SAOUHSC_01991 ABC transporter, permease protein, putative, Staphylococcus aureus [Q2FX86]

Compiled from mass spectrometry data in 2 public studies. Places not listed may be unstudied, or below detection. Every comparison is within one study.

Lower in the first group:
stp deletion vs wild type — Staphylococcus aureus cultures exposed to acidic DMEM — 1.5x (n=4)
monensin-resistant mutant 2 vs susceptible parent strain — Staphylococcus aureus USA300 JE2 strains grown in Mueller-Hinton broth — 2.4x (n=2)
monensin-resistant mutant 3 vs susceptible parent strain — Staphylococcus aureus USA300 JE2 strains grown in Mueller-Hinton broth — 1.8x (n=2)
monensin-resistant mutant 4 vs susceptible parent strain — Staphylococcus aureus USA300 JE2 strains grown in Mueller-Hinton broth — 2.6x (n=2)